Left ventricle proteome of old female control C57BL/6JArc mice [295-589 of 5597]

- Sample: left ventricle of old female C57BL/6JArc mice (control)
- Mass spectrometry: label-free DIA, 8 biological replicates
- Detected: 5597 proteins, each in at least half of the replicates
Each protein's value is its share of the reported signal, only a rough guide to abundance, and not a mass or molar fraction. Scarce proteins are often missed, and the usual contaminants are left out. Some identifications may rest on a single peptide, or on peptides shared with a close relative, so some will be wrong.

rank	gene	protein	share (ppm)	found_in
295	Ugp2	UTP--glucose-1-phosphate uridylyltransferase	490	8/8
296	Mgst3	Glutathione S-transferase 3, mitochondrial	490	8/8
297	Micos13	MICOS complex subunit MIC13	490	8/8
298	Gnai2	Guanine nucleotide-binding protein G(i) subunit alpha-2	480	8/8
299	Apool	MICOS complex subunit Mic27	480	8/8
300	Fth1	Ferritin heavy chain	480	8/8
301	Pccb	Propionyl-CoA carboxylase beta chain, mitochondrial	480	8/8
302	Hpx	Hemopexin	470	8/8
303	Anxa5	Annexin A5	470	8/8
304	Lgals1	Galectin-1	470	8/8
305	Atp5mk	ATP synthase F(0) complex subunit k, mitochondrial	470	8/8
306	Selenbp1	Methanethiol oxidase	460	8/8
307	Ywhah	14-3-3 protein eta	460	8/8
308	Dhrs4	Dehydrogenase/reductase SDR family member 4	460	8/8
309	Hibch	3-hydroxyisobutyryl-CoA hydrolase, mitochondrial	460	8/8
310	Mtnd4	NADH-ubiquinone oxidoreductase chain 4	460	8/8
311	Slc25a13	Electrogenic aspartate/glutamate antiporter SLC25A13, mitochondrial	460	8/8
312	Gsto1	Glutathione S-transferase omega-1	450	8/8
313	Cox7a2	Cytochrome c oxidase subunit 7A2, mitochondrial	450	8/8
314	Sorbs2	Sorbin and SH3 domain-containing protein 2	450	8/8
315	Adipoq	Adiponectin	440	8/8
316	Capza2	F-actin-capping protein subunit alpha-2	440	8/8
317	Hsdl2	Hydroxysteroid dehydrogenase-like protein 2	440	8/8
318	Acadsb	Short/branched chain specific acyl-CoA dehydrogenase, mitochondrial	430	8/8
319	Ube2n	Ubiquitin-conjugating enzyme E2 N	420	8/8
320	Ppp2ca	Serine/threonine-protein phosphatase 2A catalytic subunit alpha isoform	420	8/8
321	Cdh2	Cadherin-2	420	8/8
322	Eif4a1	Eukaryotic initiation factor 4A-I	410	8/8
323	Naxe	NAD(P)H-hydrate epimerase	410	8/8
324	Ahsg	Alpha-2-HS-glycoprotein	410	8/8
325	Pzp	Pregnancy zone protein	410	8/8
326	Hspb8	Heat shock protein beta-8	410	8/8
327	Pfn1	Profilin-1	400	8/8
328	Msn	Moesin	400	8/8
329	Mccc1	Methylcrotonoyl-CoA carboxylase subunit alpha, mitochondrial	400	8/8
330	Hk1	Hexokinase-1	400	8/8
331	Ttr	Transthyretin	400	8/8
332	Capzb	F-actin-capping protein subunit beta	390	8/8
333	Spr	Sepiapterin reductase	390	8/8
334	Rpl7a	Large ribosomal subunit protein eL8	390	8/8
335	mt-Nd3	NADH-ubiquinone oxidoreductase chain 3	390	8/8
336	Gpx4	Phospholipid hydroperoxide glutathione peroxidase GPX4	390	8/8
337	Rps25	Small ribosomal subunit protein eS25	390	8/8
338	Nampt	Nicotinamide phosphoribosyltransferase	390	8/8
339	Mccc2	Methylcrotonoyl-CoA carboxylase beta chain, mitochondrial	390	8/8
340	Clybl	Citramalyl-CoA lyase, mitochondrial	380	8/8
341	Cav1	Caveolin-1	380	8/8
342	Ighg/Ighg2a	Ig gamma-2A chain C region, A allele	380	8/8
343	Dynll2	Dynein light chain 2, cytoplasmic	380	8/8
344	Wdr1	WD repeat-containing protein 1	380	8/8
345	Tuba8	Tubulin alpha-8 chain	370	8/8
346	Rpsa	Small ribosomal subunit protein uS2	370	8/8
347	Rnaseh2a	Ribonuclease H2 subunit A	370	7/8
348	Cdh13	Cadherin-13	370	8/8
349	Rps14	Small ribosomal subunit protein uS11	370	8/8
350	Lmna	Prelamin-A/C	360	8/8
351	Mtch2	Mitochondrial carrier homolog 2	360	8/8
352	Hk2	Hexokinase-2	360	8/8
353	C1qbp	Complement component 1 Q subcomponent-binding protein, mitochondrial	360	8/8
354	H2ac20/Hist2h2aa1	Histone H2A type 2-C	360	8/8
355	Pdk2	[Pyruvate dehydrogenase (acetyl-transferring)] kinase isozyme 2, mitochondrial	360	8/8
356	Hspg2	Basement membrane-specific heparan sulfate proteoglycan core protein	360	8/8
357	Hsd17b8	(3R)-3-hydroxyacyl-CoA dehydrogenase	360	8/8
358	Ca2	Carbonic anhydrase 2	360	8/8
359	Pdia3	Protein disulfide-isomerase A3	350	8/8
360	Ctsb	Cathepsin B	350	8/8
361	Suclg2	Succinate--CoA ligase [GDP-forming] subunit beta, mitochondrial	350	8/8
362	Rmdn1	Regulator of microtubule dynamics protein 1	350	8/8
363	Sdr39u1	Epimerase family protein SDR39U1	350	8/8
364	Ryr2	Ryanodine receptor 2	340	8/8
365	Twnk	Twinkle mtDNA helicase	340	8/8
366	Acad9	Complex I assembly factor ACAD9, mitochondrial	340	8/8
367	Cfl1	Cofilin-1	340	8/8
368	Uba1	Ubiquitin-like modifier-activating enzyme 1	340	8/8
369	Kyat3	Kynurenine--oxoglutarate transaminase 3	340	8/8
370	Cavin4	Caveolae-associated protein 4	330	8/8
371	Ak3	GTP:AMP phosphotransferase AK3, mitochondrial	330	8/8
372	Cox7c	Cytochrome c oxidase subunit 7C, mitochondrial	330	8/8
373	Ehd2	EH domain-containing protein 2	330	8/8
374	Sorbs1	Sorbin and SH3 domain-containing protein 1	330	8/8
375	Bckdhb	2-oxoisovalerate dehydrogenase subunit beta, mitochondrial	330	8/8
376	Serpina6	Corticosteroid-binding globulin	330	8/8
377	Rpl8	Large ribosomal subunit protein uL2	320	8/8
378	Ran	GTP-binding nuclear protein Ran	320	8/8
379	Rpl6	Large ribosomal subunit protein eL6	320	8/8
380	Jup	Junction plakoglobin	320	8/8
381	Fga	Fibrinogen alpha chain	320	8/8
382	Maob	Amine oxidase [flavin-containing] B	320	8/8
383	Ndufa11	NADH dehydrogenase [ubiquinone] 1 alpha subcomplex subunit 11	320	8/8
384	Nid1	Nidogen-1	320	8/8
385	Hspb7	Heat shock protein beta-7	310	8/8
386	Tubb5	Tubulin beta-5 chain	310	8/8
387	Fam162a	Protein FAM162A	310	8/8
388	Reep5	Receptor expression-enhancing protein 5	310	8/8
389	Rpl27a	Large ribosomal subunit protein uL15	310	8/8
390	Nqo1	NAD(P)H dehydrogenase [quinone] 1	310	8/8
391	Aldh5a1	Succinate-semialdehyde dehydrogenase, mitochondrial	310	8/8
392	Rps3	Small ribosomal subunit protein uS3	310	8/8
393	Serpinc1	Antithrombin-III	310	8/8
394	Pgls	6-phosphogluconolactonase	310	8/8
395	Anxa2	Annexin A2	310	8/8
396	Fkbp3	Peptidyl-prolyl cis-trans isomerase FKBP3	300	8/8
397	Ftl1	Ferritin light chain 1	300	8/8
398	Rpl18	Large ribosomal subunit protein eL18	300	8/8
399	Plin4	Perilipin-4	300	8/8
400	Adss1	Adenylosuccinate synthetase isozyme 1	300	8/8
401	Myh8	Myosin-8	300	8/8
402	Rhoa	Transforming protein RhoA	300	8/8
403	Actbl2	Beta-actin-like protein 2	300	8/8
404	Cbr4	3-oxoacyl-[acyl-carrier-protein] reductase	300	8/8
405	Myot	Myotilin	290	8/8
406	Rac1	Ras-related C3 botulinum toxin substrate 1	290	8/8
407	Arhgap31	Rho GTPase-activating protein 31	290	8/8
408	Hsp90b1	Endoplasmin	290	8/8
409	Rps8	Small ribosomal subunit protein eS8	290	8/8
410	Tshz1	Teashirt homolog 1	290	8/8
411	Esd	S-formylglutathione hydrolase	290	8/8
412	Lamc1	Laminin subunit gamma-1	290	8/8
413	Hnrnpu	Heterogeneous nuclear ribonucleoprotein U	290	8/8
414	Gdi2	Rab GDP dissociation inhibitor beta	290	8/8
415	Naca	Nascent polypeptide-associated complex subunit alpha, muscle-specific form	290	8/8
416	Coq6	Ubiquinone biosynthesis monooxygenase COQ6, mitochondrial	290	8/8
417	Eef1g	Elongation factor 1-gamma	290	8/8
418	Adk	Adenosine kinase	290	8/8
419	Lamb1	Laminin subunit beta-1	290	8/8
420	Dbt	Lipoamide acyltransferase component of branched-chain alpha-keto acid dehydrogenase complex, mitochondrial	280	8/8
421	Cavin2	Caveolae-associated protein 2	280	8/8
422	Rack1	Small ribosomal subunit protein RACK1	280	8/8
423	Ppp2r1a	Serine/threonine-protein phosphatase 2A 65 kDa regulatory subunit A alpha isoform	280	8/8
424	Cox20	Cytochrome c oxidase assembly protein COX20, mitochondrial	280	8/8
425	Ehd4	EH domain-containing protein 4	280	8/8
426	Acad8	Isobutyryl-CoA dehydrogenase, mitochondrial	280	8/8
427	Atp5pf	ATP synthase peripheral stalk subunit F6, mitochondrial	280	8/8
428	Mtnd1	NADH-ubiquinone oxidoreductase chain 1	280	8/8
429	Dnaja3	DnaJ homolog subfamily A member 3, mitochondrial	280	8/8
430	Eci2	Enoyl-CoA delta isomerase 2	280	8/8
431	Glo1	Lactoylglutathione lyase	280	8/8
432	Tmem14c	Transmembrane protein 14C	270	8/8
433	Gyg1	Glycogenin-1	270	8/8
434	Lypla1	Acyl-protein thioesterase 1	270	8/8
435	Lama2	Laminin subunit alpha-2	270	8/8
436	Ak2	Adenylate kinase 2, mitochondrial	270	8/8
437	Lrpprc	Leucine-rich PPR motif-containing protein, mitochondrial	270	8/8
438	Me3	NADP-dependent malic enzyme, mitochondrial	270	8/8
439	Isoc2a	Isochorismatase domain-containing protein 2A	270	8/8
440	Pgam1	Phosphoglycerate mutase 1	270	8/8
441	Adh5	Alcohol dehydrogenase class-3	270	8/8
442	Col6a1	Collagen alpha-1(VI) chain	260	8/8
443	Elob	Elongin-B	260	8/8
444	Letm1	Mitochondrial proton/calcium exchanger protein	260	8/8
445	Nceh1	Neutral cholesterol ester hydrolase 1	260	8/8
446	Actg2	Actin, gamma-enteric smooth muscle	260	8/8
447	Tmod1	Tropomodulin-1	260	8/8
448	Rpl13	Large ribosomal subunit protein eL13	260	8/8
449	Mt-Cyb	Cytochrome b	260	8/8
450	Qdpr	Dihydropteridine reductase	260	8/8
451	Tuba1c	Tubulin alpha-1C chain	260	8/8
452	Serpina1b	Alpha-1-antitrypsin 1-2	260	8/8
453	Rpl22	Large ribosomal subunit protein eL22	260	8/8
454	Fahd2a	Oxaloacetate tautomerase Fahd2a, mitochondrial	250	8/8
455	Aqp1	Aquaporin-1	250	8/8
456	Tagln2	Transgelin-2	250	8/8
457	Mtx2	Metaxin-2	250	8/8
458	Eef1d	Elongation factor 1-delta	250	8/8
459	Micos10	MICOS complex subunit Mic10	250	8/8
460	Sptan1	Spectrin alpha chain, non-erythrocytic 1	250	8/8
461	Ptgr2	Prostaglandin reductase 2	250	8/8
462	Afg2a	ATPase family gene 2 protein homolog A	250	8/8
463	Tomm20	Mitochondrial import receptor subunit TOM20 homolog	250	8/8
464	Mtnd5	NADH-ubiquinone oxidoreductase chain 5	250	8/8
465	Ppa2	Inorganic pyrophosphatase 2, mitochondrial	250	8/8
466	Calr	Calreticulin	250	8/8
467	Hint2	Adenosine 5'-monophosphoramidase HINT2	250	8/8
468	Fis1	Mitochondrial fission 1 protein	250	8/8
469	Serpinb6	Serpin B6	250	8/8
470	Rps18	Small ribosomal subunit protein uS13	250	8/8
471	Gfm1	Elongation factor G, mitochondrial	240	8/8
472	Timm13	Mitochondrial import inner membrane translocase subunit Tim13	240	8/8
473	Slc16a1	Monocarboxylate transporter 1	240	8/8
474	H1-5	Histone H1.5	240	8/8
475	Rpl7	Large ribosomal subunit protein uL30	240	8/8
476	Prxl2b	Prostamide/prostaglandin F synthase	240	8/8
477	Gtf3c4	General transcription factor 3C polypeptide 4	240	8/8
478	Atp1a2	Sodium/potassium-transporting ATPase subunit alpha-2	240	8/8
479	Cp	Ceruloplasmin	240	8/8
480	Hhatl	Protein-cysteine N-palmitoyltransferase HHAT-like protein	240	8/8
481	Nrap	Nebulin-related-anchoring protein	230	8/8
482	Dsp	Desmoplakin	230	8/8
483	Dbi	Acyl-CoA-binding protein	230	8/8
484	Ckb	Creatine kinase B-type	230	8/8
485	Plec	Plectin	230	8/8
486	Rps13	Small ribosomal subunit protein uS15	230	8/8
487	Pdlim1	PDZ and LIM domain protein 1	230	8/8
488	Opa1	Dynamin-like GTPase OPA1, mitochondrial	230	8/8
489	Grpel1	GrpE protein homolog 1, mitochondrial	230	8/8
490	Cct8	T-complex protein 1 subunit theta	230	8/8
491	Rps21	Small ribosomal subunit protein eS21	230	8/8
492	Scp2	Sterol carrier protein 2	230	8/8
493	Mpi	Mannose-6-phosphate isomerase	220	8/8
494	Gnb2	Guanine nucleotide-binding protein G(I)/G(S)/G(T) subunit beta-2	220	8/8
495	Sgcb	Beta-sarcoglycan	220	8/8
496	Sptbn1	Spectrin beta chain, non-erythrocytic 1	220	8/8
497	Dnaja2	DnaJ homolog subfamily A member 2	220	8/8
498	mt-Nd2	NADH-ubiquinone oxidoreductase chain 2	220	8/8
499	Lamb2	Laminin subunit beta-2	220	8/8
500	Rab11b	Ras-related protein Rab-11B	220	8/8
501	Mmut	Methylmalonyl-CoA mutase, mitochondrial	220	8/8
502	Rpl14	Large ribosomal subunit protein eL14	220	8/8
503	Srprb	Signal recognition particle receptor subunit beta	220	8/8
504	Mlycd	Malonyl-CoA decarboxylase, mitochondrial	220	8/8
505	Q8VE95	UPF0598 protein C8orf82 homolog	220	8/8
506	Fabp5	Fatty acid-binding protein 5	220	8/8
507	Kgd4	Alpha-ketoglutarate dehydrogenase component 4	220	8/8
508	Slc25a42	Mitochondrial coenzyme A transporter SLC25A42	220	8/8
509	Rps6	Small ribosomal subunit protein eS6	210	8/8
510	Sdhd	Succinate dehydrogenase [ubiquinone] cytochrome b small subunit, mitochondrial	210	8/8
511	Cat	Catalase	210	8/8
512	Rps2	Small ribosomal subunit protein uS5	210	8/8
513	Sqor	Sulfide:quinone oxidoreductase, mitochondrial	210	8/8
514	Cox6a1	Cytochrome c oxidase subunit 6A1, mitochondrial	210	7/8
515	Pkp2	Plakophilin-2	210	8/8
516	Pcbp1	Poly(rC)-binding protein 1	210	8/8
517	Q99KU6	Bombesin receptor-activated protein C6orf89 homolog	210	8/8
518	Gcdh	Glutaryl-CoA dehydrogenase, mitochondrial	210	8/8
519	Grhpr	Glyoxylate reductase/hydroxypyruvate reductase	210	8/8
520	Cnrip1	CB1 cannabinoid receptor-interacting protein 1	210	8/8
521	Dstn	Destrin	210	8/8
522	Iars2	Isoleucine--tRNA ligase, mitochondrial	210	8/8
523	Ak4	Adenylate kinase 4, mitochondrial	210	8/8
524	Kng1	Kininogen-1	210	8/8
525	Rps4x	Small ribosomal subunit protein eS4	210	8/8
526	Eif5a	Eukaryotic translation initiation factor 5A-1	210	8/8
527	Ablim1	Actin-binding LIM protein 1	210	8/8
528	Rpl10	Large ribosomal subunit protein uL16	210	8/8
529	Rtn2	Reticulon-2	210	8/8
530	Msra	Mitochondrial peptide methionine sulfoxide reductase	210	8/8
531	Phpt1	14 kDa phosphohistidine phosphatase	210	8/8
532	Rpl26	Large ribosomal subunit protein uL24	210	8/8
533	Psma1	Proteasome subunit alpha type-1	210	8/8
534	Hnrnpk	Heterogeneous nuclear ribonucleoprotein K	200	8/8
535	Gja1	Gap junction alpha-1 protein	200	8/8
536	Coq3	Ubiquinone biosynthesis O-methyltransferase, mitochondrial	200	8/8
537	Pgp	Glycerol-3-phosphate phosphatase	200	8/8
538	Myh9	Myosin-9	200	8/8
539	Bckdha	2-oxoisovalerate dehydrogenase subunit alpha, mitochondrial	200	8/8
540	Opa3	Optic atrophy 3 protein homolog	200	8/8
541	Mdp1	Magnesium-dependent phosphatase 1	200	8/8
542	Vapb	Vesicle-associated membrane protein-associated protein B	200	8/8
543	Vat1l	Synaptic vesicle membrane protein VAT-1 homolog-like	200	4/8
544	Dync1h1	Cytoplasmic dynein 1 heavy chain 1	200	8/8
545	Rps19	Small ribosomal subunit protein eS19	200	8/8
546	Serpina1c	Alpha-1-antitrypsin 1-3	200	8/8
547	Nfu1	NFU1 iron-sulfur cluster scaffold homolog, mitochondrial	200	8/8
548	Gsn	Gelsolin	200	8/8
549	Akr1b8	Aldose reductase-related protein 2	200	8/8
550	Rps9	Small ribosomal subunit protein uS4	200	8/8
551	Ociad1	OCIA domain-containing protein 1	200	8/8
552	Plpbp	Pyridoxal phosphate homeostasis protein	200	8/8
553	Syne1	Nesprin-1	200	8/8
554	Rps15a	Small ribosomal subunit protein uS8	200	8/8
555	Ehd1	EH domain-containing protein 1	200	8/8
556	Oxnad1	Oxidoreductase NAD-binding domain-containing protein 1	190	8/8
557	Ces1c	Carboxylesterase 1C	190	8/8
558	Canx	Calnexin	190	8/8
559	Myl9	Myosin regulatory light polypeptide 9	190	8/8
560	Afg3l2	Mitochondrial inner membrane m-AAA protease component AFG3L2	190	8/8
561	Ctnna1	Catenin alpha-1	190	8/8
562	Atad1	Outer mitochondrial transmembrane helix translocase	190	8/8
563	Plin3	Perilipin-3	190	8/8
564	Dglucy	D-glutamate cyclase, mitochondrial	190	8/8
565	Abhd11	sn-1-specific diacylglycerol lipase ABHD11	190	8/8
566	Slmap	Sarcolemmal membrane-associated protein	190	8/8
567	Fundc2	FUN14 domain-containing protein 2	190	8/8
568	Macroh2a1	Core histone macro-H2A.1	190	8/8
569	Vps26a	Vacuolar protein sorting-associated protein 26A	190	8/8
570	Cbr1	Carbonyl reductase [NADPH] 1	190	8/8
571	Rpl19	Large ribosomal subunit protein eL19	190	8/8
572	Serpina3k	Serine protease inhibitor A3K	190	8/8
573	Chchd2	Coiled-coil-helix-coiled-coil-helix domain-containing protein 2	190	8/8
574	Rpl23	Large ribosomal subunit protein uL14	190	8/8
575	Hspb2	Heat shock protein beta-2	180	8/8
576	Gk	Glycerol kinase	180	8/8
577	Fgb	Fibrinogen beta chain	180	8/8
578	Tcap	Telethonin	180	8/8
579	Rap1a	Ras-related protein Rap-1A	180	8/8
580	Arpc4	Actin-related protein 2/3 complex subunit 4	180	8/8
581	Rpl23a	Large ribosomal subunit protein uL23	180	8/8
582	Stip1	Stress-induced-phosphoprotein 1	180	8/8
583	Serpinh1	Serpin H1	180	8/8
584	Echdc3	Enoyl-CoA hydratase domain-containing protein 3, mitochondrial	180	8/8
585	Rps26	Small ribosomal subunit protein eS26	180	8/8
586	Ethe1	Persulfide dioxygenase ETHE1, mitochondrial	180	8/8
587	Nutf2	Nuclear transport factor 2	180	8/8
588	Comt	Catechol O-methyltransferase	180	8/8
589	Akr7a2	Aflatoxin B1 aldehyde reductase member 2	170	8/8